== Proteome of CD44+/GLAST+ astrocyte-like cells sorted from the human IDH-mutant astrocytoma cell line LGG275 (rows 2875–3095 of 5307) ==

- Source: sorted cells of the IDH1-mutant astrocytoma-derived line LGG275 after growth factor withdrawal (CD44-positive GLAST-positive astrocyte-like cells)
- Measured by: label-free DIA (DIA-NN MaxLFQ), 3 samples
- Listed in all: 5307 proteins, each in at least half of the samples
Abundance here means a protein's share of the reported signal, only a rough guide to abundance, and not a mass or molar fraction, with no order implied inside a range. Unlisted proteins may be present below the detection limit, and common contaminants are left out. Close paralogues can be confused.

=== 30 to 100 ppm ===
- ACSL6, Long-chain-fatty-acid--CoA ligase 6 [Q9UKU0]
- FAM118B, Protein FAM118B [Q9BPY3]
- MRPS17, Small ribosomal subunit protein uS17m [Q9Y2R5]
- NELFE, Negative elongation factor E [P18615]
- PDS5A, Sister chromatid cohesion protein PDS5 homolog A [Q29RF7]
- PIP4K2C, Phosphatidylinositol 5-phosphate 4-kinase type-2 gamma [Q8TBX8]
- RBM26, RNA-binding protein 26 [Q5T8P6]
- RPL26L1, Ribosomal protein uL24-like [Q9UNX3]
- SPHK2, Sphingosine kinase 2 [Q9NRA0]
- SPRYD4, SPRY domain-containing protein 4 [Q8WW59]
- THOC1, THO complex subunit 1 [Q96FV9]
- VPS26C, Vacuolar protein sorting-associated protein 26C [O14972]

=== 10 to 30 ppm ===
- ABCF2, ATP-binding cassette sub-family F member 2 [Q9UG63]
- ABR, Active breakpoint cluster region-related protein [Q12979]
- AGPAT4, 1-acyl-sn-glycerol-3-phosphate acyltransferase delta [Q9NRZ5]
- AGTRAP, Type-1 angiotensin II receptor-associated protein [Q6RW13]
- AHCTF1, Protein ELYS [Q8WYP5]
- AIF1L, Allograft inflammatory factor 1-like [Q9BQI0]
- ALAD, Delta-aminolevulinic acid dehydratase [P13716]
- AP1S1, AP-1 complex subunit sigma-1A [P61966]
- AQR, RNA helicase aquarius [O60306]
- ARAF, Serine/threonine-protein kinase A-Raf [P10398]
- ARHGEF12, Rho guanine nucleotide exchange factor 12 [Q9NZN5]
- ARRB2, Beta-arrestin-2 [P32121]
- ARSB, Arylsulfatase B [P15848]
- ASF1A, Histone chaperone ASF1A [Q9Y294]
- ASRGL1, Isoaspartyl peptidase/L-asparaginase [Q7L266]
- ATP6V1G1, V-type proton ATPase subunit G 1 [O75348]
- BCAT2, Branched-chain-amino-acid aminotransferase, mitochondrial [O15382]
- BMI1, Polycomb complex protein BMI-1 [P35226]
- BRD4, Bromodomain-containing protein 4 [O60885]
- BTAF1, TATA-binding protein-associated factor 172 [O14981]
- CARMIL1, F-actin-uncapping protein LRRC16A [Q5VZK9]
- CBFB, Core-binding factor subunit beta [Q13951]
- CCDC6, Coiled-coil domain-containing protein 6 [Q16204]
- CELF2, CUGBP Elav-like family member 2 [O95319]
- CHMP4A, Charged multivesicular body protein 4a [Q9BY43]
- CLASP1, CLIP-associating protein 1 [Q7Z460]
- CLASP2, CLIP-associating protein 2 [O75122]
- CLN5, Bis(monoacylglycero)phosphate synthase CLN5 [O75503]
- CNTFR, Ciliary neurotrophic factor receptor subunit alpha [P26992]
- CPSF1, Cleavage and polyadenylation specificity factor subunit 1 [Q10570]
- CSNK1A1, Casein kinase I isoform alpha [P48729]
- CSNK1E, Casein kinase I isoform epsilon [P49674]
- CTSF, Cathepsin F [Q9UBX1]
- CUL1, Cullin-1 [Q13616]
- D2HGDH, D-2-hydroxyglutarate dehydrogenase, mitochondrial [Q8N465]
- DAG1, Dystroglycan 1 [Q14118]
- DCTN5, Dynactin subunit 5 [Q9BTE1]
- DCTN6, Dynactin subunit 6 [O00399]
- DDX47, Probable ATP-dependent RNA helicase DDX47 [Q9H0S4]
- DENND2A, DENN domain-containing protein 2A [Q9ULE3]
- DNAJC11, DnaJ homolog subfamily C member 11 [Q9NVH1]
- DNAJC9, DnaJ homolog subfamily C member 9 [Q8WXX5]
- DNMT3A, DNA (cytosine-5)-methyltransferase 3A [Q9Y6K1]
- DOCK10, Dedicator of cytokinesis protein 10 [Q96BY6]
- DPAGT1, UDP-N-acetylglucosamine--dolichyl-phosphate N-acetylglucosaminephosphotransferase [Q9H3H5]
- EBNA1BP2, Probable rRNA-processing protein EBP2 [Q99848]
- EIPR1, EARP and GARP complex-interacting protein 1 [Q53HC9]
- ELAVL3, ELAV-like protein 3 [Q14576]
- EMC6, ER membrane protein complex subunit 6 [Q9BV81]
- EXOC1, Exocyst complex component 1 [Q9NV70]
- EXOC7, Exocyst complex component 7 [Q9UPT5]
- FAM120B, Constitutive coactivator of peroxisome proliferator-activated receptor gamma [Q96EK7]
- FAM169A, Soluble lamin-associated protein of 75 kDa [Q9Y6X4]
- FDFT1, Squalene synthase [P37268]
- FECH, Ferrochelatase, mitochondrial [P22830]
- FMR1, Fragile X messenger ribonucleoprotein 1 [Q06787]
- FNTA, Protein farnesyltransferase/geranylgeranyltransferase type-1 subunit alpha [P49354]
- FTSJ3, pre-rRNA 2'-O-ribose RNA methyltransferase FTSJ3 [Q8IY81]
- GATD1, Glutamine amidotransferase-like class 1 domain-containing protein 1 [Q8NB37]
- GMPPA, Mannose-1-phosphate guanylyltransferase regulatory subunit alpha [Q96IJ6]
- GNAQ, Guanine nucleotide-binding protein G(q) subunit alpha [P50148]
- GNL3, Guanine nucleotide-binding protein-like 3 [Q9BVP2]
- GPR107, Protein GPR107 [Q5VW38]
- GPRC5B, G-protein coupled receptor family C group 5 member B [Q9NZH0]
- GTF2F1, General transcription factor IIF subunit 1 [P35269]
- GTF2F2, General transcription factor IIF subunit 2 [P13984]
- GTF3C3, General transcription factor 3C polypeptide 3 [Q9Y5Q9]
- GTPBP1, GTP-binding protein 1 [O00178]
- HIGD1A, HIG1 domain family member 1A, mitochondrial [Q9Y241]
- HYPK, Huntingtin-interacting protein K [Q9NX55]
- IBA57, Iron-sulfur cluster assembly factor IBA57, mitochondrial [Q5T440]
- IDE, Insulin-degrading enzyme [P14735]
- IGFBP7, Insulin-like growth factor-binding protein 7 [Q16270]
- INPPL1, Phosphatidylinositol 3,4,5-trisphosphate 5-phosphatase 2 [O15357]
- IRF2BP1, Interferon regulatory factor 2-binding protein 1 [Q8IU81]
- IRF2BPL, Probable E3 ubiquitin-protein ligase IRF2BPL [Q9H1B7]
- ISCA2, Iron-sulfur cluster assembly 2 homolog, mitochondrial [Q86U28]
- ISOC2, Isochorismatase domain-containing protein 2 [Q96AB3]
- KDM1A, Lysine-specific histone demethylase 1A [O60341]
- KIF1A, Kinesin-like protein KIF1A [Q12756]
- KPNA4, Importin subunit alpha-3 [O00629]
- LARP1, La-related protein 1 [Q6PKG0]
- LTBP3, Latent-transforming growth factor beta-binding protein 3 [Q9NS15]
- LTN1, E3 ubiquitin-protein ligase listerin [O94822]
- LYRM4, LYR motif-containing protein 4 [Q9HD34]
- LZTFL1, Leucine zipper transcription factor-like protein 1 [Q9NQ48]
- MAD1L1, Mitotic spindle assembly checkpoint protein MAD1 [Q9Y6D9]
- MAP2K6, Dual specificity mitogen-activated protein kinase kinase 6 [P52564]
- MARK2, Serine/threonine-protein kinase MARK2 [Q7KZI7]
- MBD3, Methyl-CpG-binding domain protein 3 [O95983]
- MDC1, Mediator of DNA damage checkpoint protein 1 [Q14676]
- MEPCE, 7SK snRNA methylphosphate capping enzyme [Q7L2J0]
- METAP2, Methionine aminopeptidase 2 [P50579]
- MOCS2, Molybdopterin synthase catalytic subunit [O96007]
- MPG, DNA-3-methyladenine glycosylase [P29372]
- MRPL2, Large ribosomal subunit protein uL2m [Q5T653]
- MRPL23, Large ribosomal subunit protein uL23m [Q16540]
- MRPL3, Large ribosomal subunit protein uL3m [P09001]
- MRPL41, Large ribosomal subunit protein mL41 [Q8IXM3]
- MRPL48, Large ribosomal subunit protein mL48 [Q96GC5]
- MRPS18A, Large ribosomal subunit protein mL66 [Q9NVS2]
- MRPS18B, Small ribosomal subunit protein mS40 [Q9Y676]
- MRPS25, Small ribosomal subunit protein mS25 [P82663]
- MRPS35, Small ribosomal subunit protein mS35 [P82673]
- MRPS9, Small ribosomal subunit protein uS9m [P82933]
- MTRES1, Mitochondrial transcription rescue factor 1 [Q9P0P8]
- MTREX, Exosome RNA helicase MTR4 [P42285]
- MYO18A, Unconventional myosin-XVIIIa [Q92614]
- NDUFAF2, NADH dehydrogenase [ubiquinone] 1 alpha subcomplex assembly factor 2 [Q8N183]
- NDUFAF5, Arginine-hydroxylase NDUFAF5, mitochondrial [Q5TEU4]
- NDUFB3, NADH dehydrogenase [ubiquinone] 1 beta subcomplex subunit 3 [O43676]
- NDUFS8, NADH dehydrogenase [ubiquinone] iron-sulfur protein 8, mitochondrial [O00217]
- NEK9, Serine/threonine-protein kinase Nek9 [Q8TD19]
- NIBAN2, Protein Niban 2 [Q96TA1]
- NPC1, NPC intracellular cholesterol transporter 1 [O15118]
- NRCAM, Neuronal cell adhesion molecule [Q92823]
- NRM, Nurim [Q8IXM6]
- NT5DC3, 5'-nucleotidase domain-containing protein 3 [Q86UY8]
- NUBPL, Iron-sulfur cluster transfer protein NUBPL [Q8TB37]
- OS9, Protein OS-9 [Q13438]
- OSGEP, tRNA N6-adenosine threonylcarbamoyltransferase [Q9NPF4]
- OSGEPL1, tRNA N6-adenosine threonylcarbamoyltransferase, mitochondrial [Q9H4B0]
- OTUD6B, Deubiquitinase OTUD6B [Q8N6M0]
- P3H1, Prolyl 3-hydroxylase 1 [Q32P28]
- PAG1, Phosphoprotein associated with glycosphingolipid-enriched microdomains 1 [Q9NWQ8]
- PARS2, Probable proline--tRNA ligase, mitochondrial [Q7L3T8]
- PCYT2, Ethanolamine-phosphate cytidylyltransferase [Q99447]
- PDCD10, Programmed cell death protein 10 [Q9BUL8]
- PEX10, Peroxisome biogenesis factor 10 [O60683]
- PEX11B, Peroxisomal membrane protein 11B [O96011]
- PFKP, ATP-dependent 6-phosphofructokinase, platelet type [Q01813]
- PGP, Glycerol-3-phosphate phosphatase [A6NDG6]
- PGPEP1, Pyroglutamyl-peptidase 1 [Q9NXJ5]
- PIGK, GPI-anchor transamidase [Q92643]
- PLA2G15, Lysosomal phospholipase A and acyltransferase [Q8NCC3]
- PPID, Peptidyl-prolyl cis-trans isomerase D [Q08752]
- PPIL4, Peptidyl-prolyl cis-trans isomerase-like 4 [Q8WUA2]
- PPM1B, Protein phosphatase 1B [O75688]
- PPP4C, Serine/threonine-protein phosphatase 4 catalytic subunit [P60510]
- PREPL, Prolyl endopeptidase-like [Q4J6C6]
- PRKAR1A, cAMP-dependent protein kinase type I-alpha regulatory subunit [P10644]
- PRKRIP1, PRKR-interacting protein 1 [Q9H875]
- PRPF38B, Pre-mRNA-splicing factor 38B [Q5VTL8]
- PSME3IP1, PSME3-interacting protein [Q9GZU8]
- PSMG2, Proteasome assembly chaperone 2 [Q969U7]
- PTBP3, Polypyrimidine tract-binding protein 3 [O95758]
- PTPRS, Receptor-type tyrosine-protein phosphatase S [Q13332]
- PUM1, Pumilio homolog 1 [Q14671]
- PWP1, Periodic tryptophan protein 1 homolog [Q13610]
- PXK, PX domain-containing protein kinase-like protein [Q7Z7A4]
- PXMP2, Peroxisomal membrane protein 2 [Q9NR77]
- QRSL1, Glutamyl-tRNA(Gln) amidotransferase subunit A, mitochondrial [Q9H0R6]
- RAB39B, Ras-related protein Rab-39B [Q96DA2]
- RBM5, RNA-binding protein 5 [P52756]
- RFC4, Replication factor C subunit 4 [P35249]
- RFT1, Man(5)GlcNAc(2)-PP-dolichol translocation protein RFT1 [Q96AA3]
- RPL37, Large ribosomal subunit protein eL37 [P61927]
- RRM2B, Ribonucleoside-diphosphate reductase subunit M2 B [Q7LG56]
- RTCA, RNA 3'-terminal phosphate cyclase [O00442]
- RUFY1, RUN and FYVE domain-containing protein 1 [Q96T51]
- SAMD9, Sterile alpha motif domain-containing protein 9 [Q5K651]
- SEC24B, Protein transport protein Sec24B [O95487]
- SEC61A2, Protein transport protein Sec61 subunit alpha isoform 2 [Q9H9S3]
- SIRT5, NAD-dependent protein deacylase sirtuin-5, mitochondrial [Q9NXA8]
- SKIC2, Superkiller complex protein 2 [Q15477]
- SLC15A2, Solute carrier family 15 member 2 [Q16348]
- SLC30A7, Zinc transporter 7 [Q8NEW0]
- SLC31A1, High affinity copper uptake protein 1 [O15431]
- SLC33A1, Acetyl-coenzyme A transporter 1 [O00400]
- SMARCD1, SWI/SNF-related matrix-associated actin-dependent regulator of chromatin subfamily D member 1 [Q96GM5]
- SMPD4, Sphingomyelin phosphodiesterase 4 [Q9NXE4]
- SMYD5, Protein-lysine N-trimethyltransferase SMYD5 [Q6GMV2]
- SNX17, Sorting nexin-17 [Q15036]
- SORBS1, Sorbin and SH3 domain-containing protein 1 [Q9BX66]
- SORL1, Sortilin-related receptor [Q92673]
- SORT1, Sortilin [Q99523]
- SOWAHC, Ankyrin repeat domain-containing protein SOWAHC [Q53LP3]
- SPARCL1, SPARC-like protein 1 [Q14515]
- STK24, Serine/threonine-protein kinase 24 [Q9Y6E0]
- STRIP1, Striatin-interacting protein 1 [Q5VSL9]
- SUN1, SUN domain-containing protein 1 [O94901]
- SYNE2, Nesprin-2 [Q8WXH0]
- TAB1, TGF-beta-activated kinase 1 and MAP3K7-binding protein 1 [Q15750]
- TAGLN3, Transgelin-3 [Q9UI15]
- TARS2, Threonine--tRNA ligase, mitochondrial [Q9BW92]
- TIMM10, Mitochondrial import inner membrane translocase subunit Tim10 [P62072]
- TIMM21, Mitochondrial import inner membrane translocase subunit Tim21 [Q9BVV7]
- TIMM9, Mitochondrial import inner membrane translocase subunit Tim9 [Q9Y5J7]
- TMEM120A, Transmembrane protein 120A [Q9BXJ8]
- TMEM214, Transmembrane protein 214 [Q6NUQ4]
- TMEM245, Transmembrane protein 245 [Q9H330]
- TMEM35A, Novel acetylcholine receptor chaperone [Q53FP2]
- TNKS1BP1, 182 kDa tankyrase-1-binding protein [Q9C0C2]
- TOM1L2, TOM1-like protein 2 [Q6ZVM7]
- TOR1AIP2, Torsin-1A-interacting protein 2 [Q8NFQ8]
- TRIR, Telomerase RNA component interacting RNase [Q9BQ61]
- UBA5, Ubiquitin-like modifier-activating enzyme 5 [Q9GZZ9]
- UBE2F, NEDD8-conjugating enzyme UBE2F [Q969M7]
- UBE4A, Ubiquitin conjugation factor E4 A [Q14139]
- UBQLN4, Ubiquilin-4 [Q9NRR5]
- VARS2, Valine--tRNA ligase, mitochondrial [Q5ST30]
- VPS4B, Vacuolar protein sorting-associated protein 4B [O75351]
- VRK1, Serine/threonine-protein kinase VRK1 [Q99986]
- WASHC4, WASH complex subunit 4 [Q2M389]
- WDR12, Ribosome biogenesis protein WDR12 [Q9GZL7]
- WDR36, WD repeat-containing protein 36 [Q8NI36]
- WLS, Protein wntless homolog [Q5T9L3]
- YIPF4, Protein YIPF4 [Q9BSR8]
- ZFP91, E3 ubiquitin-protein ligase ZFP91 [Q96JP5]